Title: Pank3 (Pantothenate kinase 3) in Mus musculus [Q8R2W9]

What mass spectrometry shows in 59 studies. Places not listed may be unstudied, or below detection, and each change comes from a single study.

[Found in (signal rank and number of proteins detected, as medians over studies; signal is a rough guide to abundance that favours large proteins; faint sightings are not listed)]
morula  rank 690 of 3500 (2 studies, 420 to 960)
blastocyst  rank 1400 of 4200 (3 studies, 640 to 2000)
full-grown oocytes  rank 1300 of 3400 (1 study)
late 2-cell embryo  rank 1800 of 5200 (2 studies, 690 to 2900)
granulosa cells  rank 1600 of 3200 (1 study)
activated CD4+ T cells  rank 2000 of 4800 (1 study)
spinal cord stem cell cultures  rank 2600 of 7700 (1 study)
spinal cord neural stem cells  rank 2200 of 5400 (1 study)
1-cell embryo  rank 1600 of 2500 (1 study)
jejunum  rank 3100 of 7600 (2 studies, 2900 to 3300)
intestine  rank 3900 of 8000 (1 study)
N9 microglia  rank 3500 of 6300 (1 study)
liver  rank 3600 of 6500 (12 studies, middle half 2800 to 4500)
skin fibroblasts  rank 3300 of 5400 (1 study)
NSC-34 cells  rank 3700 of 6300 (1 study)
colon  rank 4600 of 9400 (2 studies, 4100 to 5000)
neural progenitor cells  rank 3700 of 6300 (1 study)
embryonic stem cells  rank 3600 of 5700 (3 studies, 3400 to 3900)
Hepa 1-6 cells  rank 4500 of 7800 (1 study)
cortical astrocytes  rank 4100 of 6500 (1 study)
adipose tissue  rank 4200 of 6500 (1 study)
embryonic fibroblasts  rank 4300 of 6900 (6 studies, 2900 to 6000)
spermatocytes  rank 4300 of 7000 (1 study)
kidney  rank 5000 of 9000 (2 studies, 3100 to 6800)
IMG microglial cells  rank 4800 of 8100 (1 study)
testis  rank 5300 of 9600 (2 studies, 4500 to 6100)
CD8+ T cells  rank 4800 of 7500 (2 studies, 4700 to 4900)
Th2 cells  rank 4700 of 7200 (2 studies, 4300 to 5100)
colon epithelial cells  rank 4900 of 7700 (1 study)
BV-2 cells  rank 5200 of 8100 (1 study)

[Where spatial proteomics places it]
cytoplasm  liver

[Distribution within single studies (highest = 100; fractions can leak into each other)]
morula 100, 4-cell embryo 92, blastocyst 55, 8-cell embryo 46, down to late 1-cell embryo 38
fractions of neural stem cells: cytosol 100, whole 50, nucleus 12

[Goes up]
LPS + IL-4 stimulation vs naive [primary B cells from mouse lymph nodes, activated in culture]: 6.6-fold (n=3)
LPS and IL-4 (24 h) vs naive [CD19+ B cells sorted from lymph nodes of adult C57BL/6 mice]: 7-fold (n=3)
anti-IgM (40 h) vs naive [B cells purified from lymph nodes of adult C57BL/6 mice]: 2.6-fold (n=3)
anti-IgM + anti-CD40 (40 h) vs naive [B cells purified from lymph nodes of adult C57BL/6 mice]: 4.5-fold (n=3)
anti-IgM + anti-CD40 + IL-4 (40 h) vs naive [B cells purified from lymph nodes of adult C57BL/6 mice]: 3.8-fold (n=3)
anti-IgM + IL-4 (40 h) vs naive [B cells purified from lymph nodes of adult C57BL/6 mice]: 2.8-fold (n=3)
CD3/CD28 activation for 24 h vs non-stimulated, empty vector [primary CD4+ T cells from mice transduced with an empty vector]: 1.6-fold (n=4)
CD3/CD28 stimulation for 48 h vs not stimulated, Foxk1 knockout [CD8+ T cells from wild-type mice]: 2.7-fold (n=4)
C. rodentium-attached vs non-attached cells, wild-type infection at 6 dpi [EpCAM+ colonic epithelial cells sorted from distal colon of C57BL/6 mice]: 2-fold (n=3)
C. rodentium-attached vs non-attached cells, CRM12 infection at 6 dpi [EpCAM+ colonic epithelial cells sorted from distal colon of C57BL/6 mice]: 1.6-fold (n=3)
Kras G12D induction (doxycycline 24 h) vs uninduced [mouse iKras pancreatic ductal adenocarcinoma cells]: 1.8-fold (n=2)
differentiated enterocyte-like state (Wnt inhibition with IWP-2) vs crypt-like state (Wnt stimulation with CHIR99021) [mini-gut organoids grown from mouse Lgr5+ intestinal stem cells in Matrigel]: 3.1-fold (n=3)
differentiated (Wnt inhibition, IWP-2) vs crypt-like (Wnt stimulation, CHIR99021) [mini-gut organoids grown in Matrigel from mouse Lgr5+ intestinal stem cells]: 3-fold (n=3)
Coasy ASO vs control ASO, both on CDAHFD [liver of mice]: 4.6-fold (n=6)

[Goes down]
8-cell embryo vs 4-cell embryo [mouse oocytes and preimplantation embryos]: 1.8-fold (n=3)
rapamycin vs no rapamycin, both with anti-IgM + anti-CD40 + IL-4 [primary B cells from mouse lymph nodes, activated in culture]: 1.9-fold (n=3)
blastocyst vs full-grown oocyte [blastocysts from C57BL/6J female x PWK/PhJ male mice, cultured in vitro from 8-cell embryos vs full-grown oocytes of C57BL/6J female mice]: 2.1-fold (n=2)
Usp30 knockout vs wild type, IL-2 maintained [in vitro activated cytotoxic T lymphocytes from mouse, maintained in IL-2]: 2.2-fold (n=4)
Usp30 knockout vs wild type, both restimulated with anti-CD3 for 4.5 h plus cycloheximide [in vitro activated cytotoxic T lymphocytes from mouse, maintained in IL-2]: 1.8-fold (n=4)
cycloheximide vs none, during 4.5 h anti-CD3 restimulation, wild type [in vitro activated cytotoxic T lymphocytes from mouse, maintained in IL-2]: 1.6-fold (n=4)
CHIR99021 only (PD0325901 withdrawn) for 1 day vs 2iL [mouse E14Tg2a embryonic stem cells]: 1.9-fold (n=3)
2% cholesterol vs none, both Coasy ASO on CDAHFD [liver of mice]: 2.6-fold (n=6)
hepatocyte Tsc1 knockout with RagA GTP vs wild type [livers of adult female mice after 24 h fasting]: 1.6-fold (n=4)
IL-4 vs untreated [cultured primary mouse mast cells]: 1.8-fold (n=4)
IL-4 and IL-33 vs untreated [cultured primary mouse mast cells]: 1.5-fold (n=4)
14-week-old vs 4-week-old females [sciatic nerve of C57BL/6J mice]: quantified only in female 4 wk (n=3)
early pachytene vs zygotene spermatocytes [sorted male germ cells from mouse testis]: 1.6-fold (n=3)

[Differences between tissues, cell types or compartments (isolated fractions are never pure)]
nucleus vs whole cell input [mouse neural stem cells]: 4.3-fold lower (n=4)
nucleus vs cytosol [mouse neural stem cells]: 8.7-fold lower (n=4)